**Gar1 – H/ACA ribonucleoprotein complex subunit 1, Rattus norvegicus**

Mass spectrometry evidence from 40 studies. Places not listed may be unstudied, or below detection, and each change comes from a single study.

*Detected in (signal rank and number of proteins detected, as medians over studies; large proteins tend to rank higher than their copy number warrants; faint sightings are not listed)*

* atrial cardiomyocytes	#620 of 4400 (1 study)
* heart primordium	#800 of 7200 (1 study)
* primitive heart tube	#1000 of 7100 (1 study)
* INS-1 832/13 cells	#890 of 3200 (1 study)
* R28 cells	#1000 of 4200 (1 study)
* bone marrow mesenchymal stromal cells	#1600 of 7300 (1 study)
* glomerulus	#1600 of 6200 (1 study)
* spleen	#1000 of 2600 (1 study)
* submandibular gland	#1400 of 4700 (1 study)
* kidney tubules	#1700 of 5900 (1 study)
* kidney	#1800 of 6200 (4 studies, 1700 to 3200)
* lung	#1700 of 5100 (3 studies, 1400 to 4200)
* thymus	#1700 of 3800 (1 study)
* skeletal muscle	#1700 of 3400 (1 study)
* testis	#1700 of 2900 (3 studies, 1600 to 1900)
* ovary	#1600 of 2400 (1 study)
* liver	#2100 of 3900 (4 studies, 1500 to 2700)
* astrocytes	#2100 of 3700 (1 study)
* oligodendrocyte precursor cells	#2000 of 3400 (1 study)
* INS-1 cells	#2400 of 4600 (1 study)
* cardiomyocytes	#2500 of 4700 (2 studies, 1800 to 3300)
* RCS cells	#2300 of 3400 (1 study)
* neurointermediate lobe of pituitary	#3400 of 7400 (2 studies, 3000 to 3800)
* PC12 cells	#2400 of 3600 (1 study)
* spinal cord	#3400 of 6600 (3 studies, 3000 to 4700)
* cortical neurons	#2900 of 4700 (1 study)
* heart	#3200 of 5500 (4 studies, 1100 to 3600)
* hippocampus	#4200 of 8500 (2 studies, 3900 to 4400)
* INS-1E cells	#5300 of 10000 (1 study)

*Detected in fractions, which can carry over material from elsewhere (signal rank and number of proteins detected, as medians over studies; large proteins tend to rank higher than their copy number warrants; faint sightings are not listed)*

* forebrain, nucleus	#250 of 850 (1 study)
* spermatids, manchette	#500 of 1700 (1 study)
* liver, microsomes	#1300 of 5400 (1 study)
* INS-1E cells, nucleus	#1800 of 9300 (1 study)
* INS-1E cells, membranes	#2700 of 9300 (1 study)

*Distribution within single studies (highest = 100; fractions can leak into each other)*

* fractions of INS-1E cells: nucleus 100, membranes 42, whole 14, cytoplasm 2

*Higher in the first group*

* Torin1 vs untreated, Fam134a knockout — rat RCS chondrosarcoma cells — 1.6× (n=4)
* Torin1 vs untreated, Fam134a/b/c triple knockout — rat RCS chondrosarcoma cells — 1.5× (n=4)
* Torin1 vs untreated, Tex264 knockout — rat RCS chondrosarcoma cells — 1.7× (n=4)

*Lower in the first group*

* 3 days of differentiation vs undifferentiated myoblasts — membrane-enriched fraction of rat L6 myoblast cell line differentiated into myotubes — 1.6× (n=3)

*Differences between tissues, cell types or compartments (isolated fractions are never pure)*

* cytoplasm vs total lysate — Rattus norvegicus INS-1E cells — 11× lower (n=3)
* membrane fraction vs total lysate — Rattus norvegicus INS-1E cells — 2.5× higher (n=3)
* nucleus vs total lysate — Rattus norvegicus INS-1E cells — 7× higher (n=3)